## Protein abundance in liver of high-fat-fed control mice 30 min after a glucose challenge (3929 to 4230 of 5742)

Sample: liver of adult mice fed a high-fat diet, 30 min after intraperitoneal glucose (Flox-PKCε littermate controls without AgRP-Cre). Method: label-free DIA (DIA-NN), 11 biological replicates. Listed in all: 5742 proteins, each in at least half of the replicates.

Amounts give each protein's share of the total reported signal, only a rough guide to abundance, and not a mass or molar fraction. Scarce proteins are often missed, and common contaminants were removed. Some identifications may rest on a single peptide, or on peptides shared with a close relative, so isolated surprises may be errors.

| rank | gene | protein | abundance (ppm) |
| --- | --- | --- | --- |
| 3929 | Exoc1 | Exocyst complex component 1 | 8 |
| 3930 | Arhgef7 | Rho guanine nucleotide exchange factor 7 | 8 |
| 3931 | Tigar | Fructose-2,6-bisphosphatase TIGAR | 8 |
| 3932 | Smarca5 | SWI/SNF-related matrix-associated actin-dependent regulator of chromatin subfamily A member 5 | 8 |
| 3933 | Cdc73 | Parafibromin | 8 |
| 3934 | Rars2 | Probable arginine--tRNA ligase, mitochondrial | 8 |
| 3935 | Chchd7 | Coiled-coil-helix-coiled-coil-helix domain-containing protein 7 | 8 |
| 3936 | Rft1 | Man(5)GlcNAc(2)-PP-dolichol translocation protein RFT1 | 8 |
| 3937 | Epb42 | Protein 4.2 | 8 |
| 3938 | Cd300lg | CMRF35-like molecule 9 | 8 |
| 3939 | Cd74 | H-2 class II histocompatibility antigen gamma chain | 8 |
| 3940 | Scamp3 | Secretory carrier-associated membrane protein 3 | 8 |
| 3941 | Kif1b | Kinesin-like protein KIF1B | 8 |
| 3942 | Washc5 | WASH complex subunit 5 | 8 |
| 3943 | Ttc39b | Tetratricopeptide repeat protein 39B | 8 |
| 3944 | Psph | Phosphoserine phosphatase | 8 |
| 3945 | Cpne2 | Copine-2 | 8 |
| 3946 | Ergic2 | Endoplasmic reticulum-Golgi intermediate compartment protein 2 | 7.9 |
| 3947 | Engase | Cytosolic endo-beta-N-acetylglucosaminidase | 7.9 |
| 3948 | Amy1 | Alpha-amylase 1 | 7.9 |
| 3949 | Meak7 | MTOR-associated protein MEAK7 | 7.9 |
| 3950 | Mrpl2 | Large ribosomal subunit protein uL2m | 7.9 |
| 3951 | Atad2b |  | 7.9 |
| 3952 | Hspbp1 | Hsp70-binding protein 1 | 7.9 |
| 3953 | Atp5c1 |  | 7.9 |
| 3954 | Stat6 | Signal transducer and transcription activator 6 | 7.9 |
| 3955 | Tbcc | Tubulin-specific chaperone C | 7.9 |
| 3956 | Txlng | Gamma-taxilin | 7.9 |
| 3957 | Kdelr2 | ER lumen protein-retaining receptor 2 | 7.9 |
| 3958 | Srd5a3 | Polyprenal reductase | 7.9 |
| 3959 | Slc7a6os | Probable RNA polymerase II nuclear localization protein SLC7A6OS | 7.9 |
| 3960 | Slc30a7 | Zinc transporter 7 | 7.9 |
| 3961 | Als2 | Alsin | 7.9 |
| 3962 | C1s1 | Complement C1s-1 subcomponent | 7.9 |
| 3963 | Ppig | Peptidyl-prolyl cis-trans isomerase G | 7.9 |
| 3964 | Polg2 | DNA polymerase subunit gamma-2 | 7.9 |
| 3965 | Kif1c | Kinesin-like protein KIF1C | 7.9 |
| 3966 | Cybc1 | Cytochrome b-245 chaperone 1 | 7.9 |
| 3967 | Vrk3 | Serine/threonine-protein kinase VRK3 | 7.9 |
| 3968 | Itfg1 | T-cell immunomodulatory protein | 7.9 |
| 3969 | Ngef | Ephexin-1 | 7.9 |
| 3970 | Rabep1 | Rab GTPase-binding effector protein 1 | 7.9 |
| 3971 | Lims2 | LIM and senescent cell antigen-like-containing domain protein 2 | 7.8 |
| 3972 | Exosc2 | Exosome complex component RRP4 | 7.8 |
| 3973 | Gtpbp8 | GTP-binding protein 8 | 7.8 |
| 3974 | Ak6 | Adenylate kinase isoenzyme 6 | 7.8 |
| 3975 | Parp4 | Protein mono-ADP-ribosyltransferase PARP4 | 7.8 |
| 3976 | Slc44a1 | Choline transporter-like protein 1 | 7.8 |
| 3977 | Rab12 | Ras-related protein Rab-12 | 7.8 |
| 3978 | Cst3 | Cystatin-C | 7.8 |
| 3979 | Ccdc39 | Coiled-coil domain-containing protein 39 | 7.8 |
| 3980 | Atrx | Transcriptional regulator ATRX | 7.8 |
| 3981 | Ppp1r11 | E3 ubiquitin-protein ligase PPP1R11 | 7.8 |
| 3982 | Galnt2 | Polypeptide N-acetylgalactosaminyltransferase 2 | 7.8 |
| 3983 | Phactr4 | Phosphatase and actin regulator 4 | 7.8 |
| 3984 | Cpeb2 | Cytoplasmic polyadenylation element-binding protein 2 | 7.8 |
| 3985 | Vps33a | Vacuolar protein sorting-associated protein 33A | 7.8 |
| 3986 | Zcchc8 | Zinc finger CCHC domain-containing protein 8 | 7.8 |
| 3987 | Fbln1 | Fibulin-1 | 7.8 |
| 3988 | Tax1bp3 | Tax1-binding protein 3 | 7.8 |
| 3989 | Pip4k2c | Phosphatidylinositol 5-phosphate 4-kinase type-2 gamma | 7.8 |
| 3990 | Rpa1 | Replication protein A 70 kDa DNA-binding subunit | 7.7 |
| 3991 | Baz1b | Tyrosine-protein kinase BAZ1B | 7.7 |
| 3992 | Thoc7 | THO complex subunit 7 homolog | 7.7 |
| 3993 | Toe1 | Target of EGR1 protein 1 | 7.7 |
| 3994 | Mindy3 | Ubiquitin carboxyl-terminal hydrolase MINDY-3 | 7.7 |
| 3995 | Mb | Myoglobin | 7.7 |
| 3996 | Ifih1 | Interferon-induced helicase C domain-containing protein 1 | 7.7 |
| 3997 | Alg10b | Dol-P-Glc:Glc(2)Man(9)GlcNAc(2)-PP-Dol alpha-1,2-glucosyltransferase | 7.7 |
| 3998 | Minpp1 | Multiple inositol polyphosphate phosphatase 1 | 7.7 |
| 3999 | Dgat2 | Diacylglycerol O-acyltransferase 2 | 7.7 |
| 4000 | Fbln5 | Fibulin-5 | 7.7 |
| 4001 | Shoc2 | Leucine-rich repeat protein SHOC-2 | 7.6 |
| 4002 | Epm2aip1 | EPM2A-interacting protein 1 | 7.6 |
| 4003 | Gatad2a | Transcriptional repressor p66 alpha | 7.6 |
| 4004 | Dst | Dystonin | 7.6 |
| 4005 | Tm6sf2 | Transmembrane 6 superfamily member 2 | 7.6 |
| 4006 | Gnaq | Guanine nucleotide-binding protein G(q) subunit alpha | 7.6 |
| 4007 | Fscn1 | Fascin | 7.6 |
| 4008 | Ncoa5 | Nuclear receptor coactivator 5 | 7.6 |
| 4009 | Pten | Phosphatidylinositol 3,4,5-trisphosphate 3-phosphatase and dual-specificity protein phosphatase PTEN | 7.6 |
| 4010 | Cnot7 | CCR4-NOT transcription complex subunit 7 | 7.6 |
| 4011 | Rabgef1 | Rab5 GDP/GTP exchange factor | 7.6 |
| 4012 | Ptpn9 | Tyrosine-protein phosphatase non-receptor type 9 | 7.6 |
| 4013 | 2900026A02Rik |  | 7.5 |
| 4014 | Abca1 | Phospholipid-transporting ATPase ABCA1 | 7.5 |
| 4015 | Adgrl2 | Adhesion G protein-coupled receptor L2 | 7.5 |
| 4016 | Smndc1 | Survival of motor neuron-related-splicing factor 30 | 7.5 |
| 4017 | Apod | Apolipoprotein D | 7.5 |
| 4018 | Mrpl51 | Large ribosomal subunit protein mL51 | 7.5 |
| 4019 | Cstf1 | Cleavage stimulation factor subunit 1 | 7.5 |
| 4020 | Dctn6 | Dynactin subunit 6 | 7.5 |
| 4021 | Zfyve16 | Zinc finger FYVE domain-containing protein 16 | 7.5 |
| 4022 | Tubgcp2 | Gamma-tubulin complex component 2 | 7.5 |
| 4023 | Cops7b | COP9 signalosome complex subunit 7b | 7.5 |
| 4024 | Cd9 | CD9 antigen | 7.5 |
| 4025 | Brap | BRCA1-associated protein | 7.5 |
| 4026 | Aasdhppt | L-aminoadipate-semialdehyde dehydrogenase-phosphopantetheinyl transferase | 7.5 |
| 4027 | Cpb2 | Carboxypeptidase B2 | 7.5 |
| 4028 | Pid1 | PTB-containing, cubilin and LRP1-interacting protein | 7.4 |
| 4029 | Pald1 | Paladin | 7.4 |
| 4030 | Smpd4 | Sphingomyelin phosphodiesterase 4 | 7.4 |
| 4031 | Nup214 | Nuclear pore complex protein Nup214 | 7.4 |
| 4032 | Pard3 | Partitioning defective 3 homolog | 7.4 |
| 4033 | Psenen | Gamma-secretase subunit PEN-2 | 7.4 |
| 4034 | Crygn | Gamma-crystallin N | 7.4 |
| 4035 | Aurka | Aurora kinase A | 7.4 |
| 4036 | Macroh2a2 | Core histone macro-H2A.2 | 7.4 |
| 4037 | Oasl1 | 2'-5'-oligoadenylate synthase-like protein 1 | 7.4 |
| 4038 | Shroom1 | Protein Shroom1 | 7.3 |
| 4039 | F13a1 | Coagulation factor XIII A chain | 7.3 |
| 4040 | Igkv6-32 |  | 7.3 |
| 4041 | Mcl1 | Induced myeloid leukemia cell differentiation protein Mcl-1 homolog | 7.3 |
| 4042 | Lyar | Cell growth-regulating nucleolar protein | 7.3 |
| 4043 | Golga4 | Golgin subfamily A member 4 | 7.3 |
| 4044 | Nup85 | Nuclear pore complex protein Nup85 | 7.3 |
| 4045 | Gatb | Glutamyl-tRNA(Gln) amidotransferase subunit B, mitochondrial | 7.3 |
| 4046 | Polr2h | DNA-directed RNA polymerases I, II, and III subunit RPABC3 | 7.3 |
| 4047 | Rnf123 | E3 ubiquitin-protein ligase RNF123 | 7.3 |
| 4048 | Adap2 | Arf-GAP with dual PH domain-containing protein 2 | 7.3 |
| 4049 | Tom1l1 | TOM1-like protein 1 | 7.3 |
| 4050 | Gtf2f1 | General transcription factor IIF subunit 1 | 7.3 |
| 4051 | Cd2bp2 | CD2 antigen cytoplasmic tail-binding protein 2 | 7.3 |
| 4052 | Riok3 | Serine/threonine-protein kinase RIO3 | 7.3 |
| 4053 | Cfd | Complement factor D | 7.3 |
| 4054 | Fryl |  | 7.2 |
| 4055 | Ifi27l2b | Interferon alpha-inducible protein 27-like protein 2B | 7.2 |
| 4056 | Nelfe | Negative elongation factor E | 7.2 |
| 4057 | Dym | Dymeclin | 7.2 |
| 4058 | Mtif3 | Translation initiation factor IF-3, mitochondrial | 7.2 |
| 4059 | Diaph2 | Protein diaphanous homolog 2 | 7.2 |
| 4060 | Ormdl2 | ORM1-like protein 2 | 7.2 |
| 4061 | Naa16 | N-alpha-acetyltransferase 16, NatA auxiliary subunit | 7.2 |
| 4062 | Ralbp1 | RalA-binding protein 1 | 7.2 |
| 4063 | Gucy1b1 | Guanylate cyclase soluble subunit beta-1 | 7.2 |
| 4064 | Nmt2 | Glycylpeptide N-tetradecanoyltransferase 2 | 7.1 |
| 4065 | Dnajc21 | DnaJ homolog subfamily C member 21 | 7.1 |
| 4066 | Dtnbp1 | Dysbindin | 7.1 |
| 4067 | Adpgk | ADP-dependent glucokinase | 7.1 |
| 4068 | Nelfb | Negative elongation factor B | 7.1 |
| 4069 | Smchd1 | Structural maintenance of chromosomes flexible hinge domain-containing protein 1 | 7.1 |
| 4070 | Slc44a2 | Choline transporter-like protein 2 | 7.1 |
| 4071 | Ctps1 | CTP synthase 1 | 7.1 |
| 4072 | Dars2 | Aspartate--tRNA ligase, mitochondrial | 7.1 |
| 4073 | Pik3c2a | Phosphatidylinositol 4-phosphate 3-kinase C2 domain-containing subunit alpha | 7.1 |
| 4074 | Eml3 | Echinoderm microtubule-associated protein-like 3 | 7.1 |
| 4075 | Ckm | Creatine kinase M-type | 7.1 |
| 4076 | Tmprss6 | Transmembrane protease serine 6 | 7.1 |
| 4077 | Bad | Bcl2-associated agonist of cell death | 7.1 |
| 4078 | Camk1 | Calcium/calmodulin-dependent protein kinase type 1 | 7.1 |
| 4079 | Aqr | RNA helicase aquarius | 7.1 |
| 4080 | Spag7 | Sperm-associated antigen 7 | 7.1 |
| 4081 | Rptor | Regulatory-associated protein of mTOR | 7.1 |
| 4082 | Vps18 | Vacuolar protein sorting-associated protein 18 homolog | 7.1 |
| 4083 | Dennd5b | DENN domain-containing protein 5B | 7.1 |
| 4084 | Cyp4f16 |  | 7.1 |
| 4085 | Neb |  | 7.1 |
| 4086 | Manbal | Protein MANBAL | 7 |
| 4087 | Ubap1 | Ubiquitin-associated protein 1 | 7 |
| 4088 | Hyal2 | Hyaluronidase-2 | 7 |
| 4089 | Uba7 | Ubiquitin-like modifier-activating enzyme 7 | 7 |
| 4090 | Naaa | N-acylethanolamine-hydrolyzing acid amidase | 7 |
| 4091 | Ndst1 | Bifunctional heparan sulfate N-deacetylase/N-sulfotransferase 1 | 7 |
| 4092 | Ptrhd1 | Putative peptidyl-tRNA hydrolase PTRHD1 | 7 |
| 4093 | Abcg8 | ATP-binding cassette sub-family G member 8 | 7 |
| 4094 | Ddx18 | ATP-dependent RNA helicase DDX18 | 7 |
| 4095 | Safb2 | Scaffold attachment factor B2 | 7 |
| 4096 | Arfgap3 | ADP-ribosylation factor GTPase-activating protein 3 | 7 |
| 4097 | Bop1 | Ribosome biogenesis protein BOP1 | 7 |
| 4098 | Cwf19l1 | CWF19-like protein 1 | 7 |
| 4099 | Shroom2 | Protein Shroom2 | 7 |
| 4100 | Pdf | Peptide deformylase, mitochondrial | 7 |
| 4101 | Itih3 | Inter-alpha-trypsin inhibitor heavy chain H3 | 6.9 |
| 4102 | Vamp7 | Vesicle-associated membrane protein 7 | 6.9 |
| 4103 | Strbp | Spermatid perinuclear RNA-binding protein | 6.9 |
| 4104 | Ccny | Cyclin-Y | 6.9 |
| 4105 | Nrbp2 | Nuclear receptor-binding protein 2 | 6.9 |
| 4106 | Rcn2 | Reticulocalbin-2 | 6.9 |
| 4107 | Rnf25 | E3 ubiquitin-protein ligase RNF25 | 6.9 |
| 4108 | Vipas39 | Spermatogenesis-defective protein 39 homolog | 6.9 |
| 4109 | Ints7 | Integrator complex subunit 7 | 6.9 |
| 4110 | Itfg2 | KICSTOR complex protein ITFG2 | 6.9 |
| 4111 | Elmod2 | ELMO domain-containing protein 2 | 6.9 |
| 4112 | Col5a2 | Collagen alpha-2(V) chain | 6.9 |
| 4113 | Exosc5 | Exosome complex component RRP46 | 6.9 |
| 4114 | Gcc2 | GRIP and coiled-coil domain-containing protein 2 | 6.9 |
| 4115 | Asap1 | Arf-GAP with SH3 domain, ANK repeat and PH domain-containing protein 1 | 6.9 |
| 4116 | Sqle | Squalene monooxygenase | 6.9 |
| 4117 | Cfp | Properdin | 6.9 |
| 4118 | Rab8b | Ras-related protein Rab-8B | 6.9 |
| 4119 | Nfkbib | NF-kappa-B inhibitor beta | 6.9 |
| 4120 | Slc35e1 | Solute carrier family 35 member E1 | 6.8 |
| 4121 | Hfe | Hereditary hemochromatosis protein homolog | 6.8 |
| 4122 | Wipi2 | WD repeat domain phosphoinositide-interacting protein 2 | 6.8 |
| 4123 | Wdr18 | WD repeat-containing protein 18 | 6.8 |
| 4124 | Cog8 | Conserved oligomeric Golgi complex subunit 8 | 6.8 |
| 4125 | Ppp1r12c | Protein phosphatase 1 regulatory subunit 12C | 6.8 |
| 4126 | Cbx5 | Chromobox protein homolog 5 | 6.8 |
| 4127 | Dolk | Dolichol kinase | 6.8 |
| 4128 | Smoc1 | SPARC-related modular calcium-binding protein 1 | 6.8 |
| 4129 | Hook2 | Protein Hook homolog 2 | 6.8 |
| 4130 | Tmem245 | Transmembrane protein 245 | 6.8 |
| 4131 | Rin3 | Ras and Rab interactor 3 | 6.8 |
| 4132 | Abcc9 | ATP-binding cassette sub-family C member 9 | 6.8 |
| 4133 | Igfbp2 | Insulin-like growth factor-binding protein 2 | 6.8 |
| 4134 | Osbpl11 | Oxysterol-binding protein-related protein 11 | 6.8 |
| 4135 | Thoc5 | THO complex subunit 5 homolog | 6.8 |
| 4136 | Naa25 | N-alpha-acetyltransferase 25, NatB auxiliary subunit | 6.8 |
| 4137 | Ubr2 | E3 ubiquitin-protein ligase UBR2 | 6.7 |
| 4138 | Kmt2b | Histone-lysine N-methyltransferase 2B | 6.7 |
| 4139 | Neu1 | Sialidase-1 | 6.7 |
| 4140 | Epdr1 | Mammalian ependymin-related protein 1 | 6.7 |
| 4141 | C2cd2l | Phospholipid transfer protein C2CD2L | 6.7 |
| 4142 | Niban2 | Protein Niban 2 | 6.7 |
| 4143 | Galc | Galactocerebrosidase | 6.7 |
| 4144 | Qrich1 | Transcriptional regulator QRICH1 | 6.7 |
| 4145 | Smlr1 |  | 6.7 |
| 4146 | Seh1l | Nucleoporin SEH1 | 6.7 |
| 4147 | Hgh1 | Protein HGH1 homolog | 6.7 |
| 4148 | Pnpla6 | Patatin-like phospholipase domain-containing protein 6 | 6.7 |
| 4149 | Mef2d | Myocyte-specific enhancer factor 2D | 6.7 |
| 4150 | Htt | Huntingtin | 6.7 |
| 4151 | Arid1b | AT-rich interactive domain-containing protein 1B | 6.7 |
| 4152 | Tmcc1 | Transmembrane and coiled-coil domains protein 1 | 6.6 |
| 4153 | Gdap2 | Ganglioside-induced differentiation-associated protein 2 | 6.6 |
| 4154 | Trim56 | E3 ubiquitin-protein ligase TRIM56 | 6.6 |
| 4155 | Rmnd5a | E3 ubiquitin-protein ligase RMND5A | 6.6 |
| 4156 | Lsm14b | Protein LSM14 homolog B | 6.6 |
| 4157 | Mrpl42 | Large ribosomal subunit protein mL42 | 6.6 |
| 4158 | Otud4 | OTU domain-containing protein 4 | 6.6 |
| 4159 | Lyve1 | Lymphatic vessel endothelial hyaluronic acid receptor 1 | 6.6 |
| 4160 | Dffa | DNA fragmentation factor subunit alpha | 6.6 |
| 4161 | Evi5 | Ecotropic viral integration site 5 protein | 6.6 |
| 4162 | Arf2 | ADP-ribosylation factor 2 | 6.6 |
| 4163 | Ppp2r2d | Serine/threonine-protein phosphatase 2A 55 kDa regulatory subunit B delta isoform | 6.6 |
| 4164 | Adck5 | Uncharacterized aarF domain-containing protein kinase 5 | 6.6 |
| 4165 | Rhbdd1 | Rhomboid-related protein 4 | 6.6 |
| 4166 | Cox19 | Cytochrome c oxidase assembly protein COX19 | 6.6 |
| 4167 | Parp14 | Protein mono-ADP-ribosyltransferase PARP14 | 6.5 |
| 4168 | Sptlc1 | Serine palmitoyltransferase 1 | 6.5 |
| 4169 | Bysl | Bystin | 6.5 |
| 4170 | Sumf2 | Inactive C-alpha-formylglycine-generating enzyme 2 | 6.5 |
| 4171 | Ntmt1 | N-terminal Xaa-Pro-Lys N-methyltransferase 1 | 6.5 |
| 4172 | Ganc | Neutral alpha-glucosidase C | 6.5 |
| 4173 | Pip4p1 | Type 1 phosphatidylinositol 4,5-bisphosphate 4-phosphatase | 6.5 |
| 4174 | Prpf3 | U4/U6 small nuclear ribonucleoprotein Prp3 | 6.5 |
| 4175 | Ptprc | Receptor-type tyrosine-protein phosphatase C | 6.5 |
| 4176 | Ppp2r1b | Serine/threonine-protein phosphatase 2A 65 kDa regulatory subunit A beta isoform | 6.5 |
| 4177 | Arhgef10l | Rho guanine nucleotide exchange factor 10-like protein | 6.5 |
| 4178 | Serpinb8 | Serpin B8 | 6.5 |
| 4179 | Pofut1 | GDP-fucose protein O-fucosyltransferase 1 | 6.5 |
| 4180 | Serf2 | Small EDRK-rich factor 2 | 6.5 |
| 4181 | Pkn1 | Serine/threonine-protein kinase N1 | 6.5 |
| 4182 | Raver1 | Ribonucleoprotein PTB-binding 1 | 6.4 |
| 4183 | Serpina1a | Alpha-1-antitrypsin 1-1 | 6.4 |
| 4184 | Trappc6b | Trafficking protein particle complex subunit 6B | 6.4 |
| 4185 | Tmem186 | Transmembrane protein 186 | 6.4 |
| 4186 | Chid1 | Chitinase domain-containing protein 1 | 6.4 |
| 4187 | Rbbp6 | E3 ubiquitin-protein ligase RBBP6 | 6.4 |
| 4188 | Pvr |  | 6.4 |
| 4189 | Cnn1 | Calponin-1 | 6.4 |
| 4190 | Dis3l2 | DIS3-like exonuclease 2 | 6.4 |
| 4191 | Zc3h11a | Zinc finger CCCH domain-containing protein 11A | 6.4 |
| 4192 | Lemd3 | Inner nuclear membrane protein Man1 | 6.4 |
| 4193 | Gvin1 | Interferon-induced very large GTPase 1 | 6.4 |
| 4194 | Dus3l | tRNA-dihydrouridine(47) synthase [NAD(P)(+)]-like | 6.4 |
| 4195 | Fkbp9 | Peptidyl-prolyl cis-trans isomerase FKBP9 | 6.4 |
| 4196 | Rab4b | Ras-related protein Rab-4B | 6.4 |
| 4197 | Uqcc1 | Ubiquinol-cytochrome c reductase complex assembly factor 1 | 6.4 |
| 4198 | Eri3 | ERI1 exoribonuclease 3 | 6.4 |
| 4199 | Carm1 | Histone-arginine methyltransferase CARM1 | 6.4 |
| 4200 | Exoc6 | Exocyst complex component 6 | 6.4 |
| 4201 | Nek9 | Serine/threonine-protein kinase Nek9 | 6.4 |
| 4202 | Fam241b | Protein FAM241B | 6.3 |
| 4203 | Lage3 | EKC/KEOPS complex subunit Lage3 | 6.3 |
| 4204 | Hat1 | Histone acetyltransferase type B catalytic subunit | 6.3 |
| 4205 | Dnajc10 | DnaJ homolog subfamily C member 10 | 6.3 |
| 4206 | Parn | Poly(A)-specific ribonuclease PARN | 6.3 |
| 4207 | Rbm7 | RNA-binding protein 7 | 6.3 |
| 4208 | Bckdk | Branched-chain alpha-ketoacid dehydrogenase kinase | 6.3 |
| 4209 | Zc3h14 | Zinc finger CCCH domain-containing protein 14 | 6.3 |
| 4210 | Scyl3 | Protein-associating with the carboxyl-terminal domain of ezrin | 6.3 |
| 4211 | Psmg4 | Proteasome assembly chaperone 4 | 6.3 |
| 4212 | D2hgdh | D-2-hydroxyglutarate dehydrogenase, mitochondrial | 6.3 |
| 4213 | Mgmt | Methylated-DNA--protein-cysteine methyltransferase | 6.3 |
| 4214 | Ell | RNA polymerase II elongation factor ELL | 6.3 |
| 4215 | Tle5 | TLE family member 5 | 6.3 |
| 4216 | Ccdc50 | Coiled-coil domain-containing protein 50 | 6.3 |
| 4217 | Tusc2 | Tumor suppressor candidate 2 | 6.2 |
| 4218 | Ago1 | Protein argonaute-1 | 6.2 |
| 4219 | Poglut3 | Protein O-glucosyltransferase 3 | 6.2 |
| 4220 | Slc4a7 | Sodium bicarbonate cotransporter 3 | 6.2 |
| 4221 | Hip1 | Huntingtin-interacting protein 1 | 6.2 |
| 4222 | Vps13a | Intermembrane lipid transfer protein VPS13A | 6.2 |
| 4223 | Cldn1 | Claudin-1 | 6.2 |
| 4224 | Tssc4 | U5 small nuclear ribonucleoprotein TSSC4 | 6.2 |
| 4225 | Gbp9 |  | 6.2 |
| 4226 | Scml2 |  | 6.2 |
| 4227 | Arhgap29 | Rho GTPase-activating protein 29 | 6.2 |
| 4228 | Gorasp1 | Golgi reassembly-stacking protein 1 | 6.2 |
| 4229 | Evl | Ena/VASP-like protein | 6.2 |
| 4230 | Ndufaf5 | Arginine-hydroxylase NDUFAF5, mitochondrial | 6.1 |